Caenorhabditis elegans CELE_Y53G8AR.6 (SAP domain-containing protein) [Q9N3G0]

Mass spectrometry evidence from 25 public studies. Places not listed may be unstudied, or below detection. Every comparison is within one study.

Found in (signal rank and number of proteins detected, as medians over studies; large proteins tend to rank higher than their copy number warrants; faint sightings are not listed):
  whole organism  no. 490 of 3800 (7 studies, 170 to 2100)
  gonad  no. 540 of 2500 (1 study)
  whole body  no. 880 of 5100 (5 studies, 660 to 1300)
  embryo  no. 580 of 1900 (1 study)
  whole animal  no. 1200 of 4700 (4 studies, 800 to 2400)
  young adult  no. 1400 of 5200 (2 studies, 1100 to 1700)
  intestine  no. 1100 of 2100 (1 study)
  L4 larva  no. 1100 of 1700 (1 study)
  adult worm  no. 1300 of 2100 (1 study)
  dauer larva  no. 1700 of 3100 (1 study)

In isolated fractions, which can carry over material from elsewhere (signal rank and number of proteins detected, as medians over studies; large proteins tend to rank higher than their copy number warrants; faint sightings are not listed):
  whole-animal lysate, soluble fraction  no. 970 of 4000 (1 study)

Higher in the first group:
  whole L1 larvae of Caenorhabditis elegans (wild type N2) | UV-B (60 mJ/cm2, 6 h) vs mock treatment | 1.6-fold (n=5)
  whole adult C. elegans worms | day 5 vs day 1 of adulthood, wild type | 1.7-fold (n=4)
  whole adult C. elegans worms | daf-2(e1370) vs wild type, both at day 15 of adulthood | 2.1-fold (n=4)
  whole 4-day-old adult Caenorhabditis elegans EG1285 unc-47p::GFP GABAergic reporter worms | 200 µg/mL silica nanoparticles vs water mock control | 1.6-fold (n=6)

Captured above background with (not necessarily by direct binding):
  streptavidin pull-downs of biotinylated proteins from whole Caenorhabditis elegans animals | DAF-16::TurboID pull-down vs control line pull-down, wild-type background | 160-fold (n=3)
  streptavidin pull-downs of biotinylated proteins from whole Caenorhabditis elegans animals | DAF-16::TurboID pull-down in daf-2(e1370) vs control line pull-down | 1000-fold (n=3)
  oligo(dT) pull-downs from young adult vhl-1(ok161) mutant Caenorhabditis elegans worms | UV-crosslinked vs non-crosslinked oligo(dT) capture, vhl-1(ok161) mutant | 10-fold (n=2)

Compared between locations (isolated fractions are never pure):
  Caenorhabditis elegans | gonad vs intestine, single-worm tissue | 3.2-fold higher (n=6)
  Caenorhabditis elegans | gonad vs intestine, tissue pooled from five worms | 1.7-fold higher (n=4)
  Caenorhabditis elegans | gonad vs intestine | 3.1-fold higher (n=3)